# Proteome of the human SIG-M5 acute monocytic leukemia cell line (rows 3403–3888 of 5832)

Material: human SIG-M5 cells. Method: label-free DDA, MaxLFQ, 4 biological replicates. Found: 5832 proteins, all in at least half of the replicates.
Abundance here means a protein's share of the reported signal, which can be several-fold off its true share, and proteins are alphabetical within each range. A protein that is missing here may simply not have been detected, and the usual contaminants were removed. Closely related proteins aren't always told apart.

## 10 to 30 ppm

AACS
AAGAB
AAR2
ABCC4
ABT1
ACOT9
ACOX3
ACSL5
ACTR10
AGPAT3
AKT1
ALKBH1
ALKBH2
AP1S2
APOOL
ARHGAP35
ARL8A
ASCC1
ATG4B
ATP6AP1
ATPAF1
ATRN
AURKA
AVEN
BAZ2A
BCS1L
BECN1
BRAP
BUD23
C11orf54
C2CD5
CAMSAP1
CAPN7
CASP8
CBX4
CCDC59
CCDC9
CCDC91
CCS
CCZ1/CCZ1B
CD151
CD180
CD38
CD74
CD81
CD99L2
CDCA2
CDCA8
CDK5
CDK6
CDK7
CEBPB
CEBPD
CENPB
CENPC
CEP131
CEP43
CEP55
CEP85
CFAP20
CFAP298
CFDP1
CGAS
CGREF1
CHD7
CHMP6
CHTF18
CLCN7
CLEC16A
CLK3
CLP1
CMTR1
CNOT4
COA3
COG1
COG2
COG4
COMMD1
COMMD10
COMMD8
COX15
COX7A2L
CPNE2
CPSF4
CRTAP
CST3
CTDSPL2
CTPS2
CUSTOS
CYBC1
CYP20A1
DCTD
DCTN3
DCTN6
DDX59
DEGS1
DERL1
DGAT1
DHX33
DIPK2A
DLGAP5
DMAP1
DNAJC17
DNAJC21
DNTTIP1
DOK2
DOP1B
DPH5
DPM3
DTX3L
DYSF
EEF2K
EGLN1
EHMT2
EIF4E2
EIF4EBP1
EMILIN2
EML2
EML3
EMSY
EPN1
ERBIN
ERCC3
ERCC6L
ERGIC1
ERMP1
EXOSC1
F11R
FADD
FADS1
FAM91A1
FASTKD1
FBXO30
FIBP
FNBP1
FNBP4
FNDC3B
FNTB
FOXK2
FOXP1
FXR2
GATB
GATD1
GCC2
GEMIN8
GGPS1
GK/GK3
GLIPR2
GLUL
GNAQ
GNG10/DNAJC25
GPALPP1
GPATCH8
GPCPD1
GPN1
GRAMD4
GSTZ1
GTF2H2/GTF2H2C
HACL1
HAUS6
HIGD2A
HIKESHI
HPF1
HS2ST1
HSBP1
HSPA13
HTRA2
IBA57
IER3IP1
IMPACT
INTS11
INTS14
INTS2
IPCEF1
IRAK4
IRF3
ITCH
ITGA6
ITGB5
ITM2B
JAGN1
KAT7
KAT8
KCMF1
KDSR
KGD4
KIAA2013
KIF13B
KIF20B
KIF21A
KNOP1
KTI12
LAGE3
LANCL2
LDAH
LNPK
LRRC58
LRWD1
LUZP1
MACROH2A2
MAEA
MAP3K7
MAX
MBLAC2
MCM3AP
MED12
MED14
MED16
MED23
METTL16
MFF
MGME1
MGST2
MICU1
MIF4GD
MKKS
MKLN1
MKRN2
MLLT1
MMTAG2
MNAT1
MORC2
MPG
MPHOSPH6
MPV17
MRPL16
MRPL22
MRPL34
MRPL54
MRPL55
MRPS12
MRPS33
MT-ATP6
MT-ATP8
MT-CO1
MT-ND4
MTF2
MTIF3
MTMR6
MVK
MYD88
MYLK
NADSYN1
NAGK
NCAPG2
NCEH1
NCF2
NCF4
NCK1
NCKIPSD
NCOA4
NDC1
NDUFB1
NDUFB8
NELFE
NFKBIB
NGLY1
NHLRC2
NISCH
NIT1
NLRP2
NMI
NOA1
NOP10
NOTCH1
NRBF2
NSD2
NSMAF
NSMCE2
NT5C3A
NUB1
NUDT16L1
NUDT2
NUDT4
NUF2
ORC4
OSBPL1A
OTUD4
OTULIN
OXR1
PANK4
PATL1
PAXIP1
PBXIP1
PC
PCBD1
PCLAF
PCYOX1
PDCD2L
PEF1
PI4KB
PIKFYVE
PIR
PLOD2
PLPPR3
PNISR
POGLUT3
POLR1F
POLR2D
POLR2G
POLR3B
POLR3C
POLR3E
POM121
PPP2R5C
PRKAB1
PRKACA
PRKCA
PRPF39
PTMS
PTP4A2
PUDP
PURA
QTRT1
QTRT2
RABEP2
RABGAP1
RABL3
RACGAP1
RALB
RAP1A
RAPGEF6
RBM33
RBMS1
RBPJ
RDH14
REEP4
RFTN1
RGS10
RIMOC1
RIOX2
RMDN3
RNF123
RNF181
ROMO1
RPP40
RPS19BP1
RPS6KB1
RRAGC
RRM2B
RRP36
RSRC1
RSRC2
RXRB
SACS
SASH1
SATB2
SCAF1
SCD
SCRN3
SDF2
SDF4
SDHAF2
SEC24B
SEC61G
SELPLG
SENP3
SEPHS2
SERINC1
SERPINB2
SERPINB6
SETDB1
SFXN4
SH3GLB2
SHTN1
SIGMAR1
SLC25A15
SLC25A20
SLC27A4
SLC2A1
SLC35B2
SLC38A2
SLC38A5
SLC39A7
SLC7A2
SMARCAD1
SMG1
SMYD5
SNUPN
SP3
SPAST
SPC25
SPRYD4
SPTLC2
SRP19
SRPK2
STAG1
STAT5B
STK11IP
STRN4
STX12
STX18
STX3
STX8
SYF2
SYNE2
SYNRG
SYPL1
SZRD1
TACC2
TAF4
TAF6
TAP1
TAP2
TARBP1
TBC1D10B
TBC1D13
TBC1D2
TBC1D23
TBC1D9B
TBCC
TBXAS1
TDP2
TES
TEX2
TFDP1
THEM6
THG1L
TIMM17B
TLE3
TLK2
TMEM11
TMEM41B
TMEM70
TMF1
TMT1B
TNFAIP8L2
TNFRSF10B
TNIP1
TNS3
TOLLIP
TOMM5
TOMM7
TOPBP1
TOR1A
TOX4
TPMT
TPRKB
TRABD
TRAPPC11
TRAPPC12
TRAPPC5
TRIM24
TRIM56
TRPM2
TTC38
TUT1
TXNL4A
UBAC1
UBAC2
UBE2E1
UBE2G1
UBFD1
UBR1
UFSP2
UIMC1
UNC119B
UNC93B1
UNK
UQCC1
USP16
USP22
USP25
USP3
VAC14
VAMP3
VARS2
VCAN
VKORC1L1
VPS51
VTI1B
WASH3P/WASH2P/WASHC1
WBP2
WDR4
WDR48
WDR76
WRNIP1
XPO6
ZFAND1
ZGPAT
ZNF281
ZNF787
ZNF830
ZNG1B
ZNHIT6
ZZEF1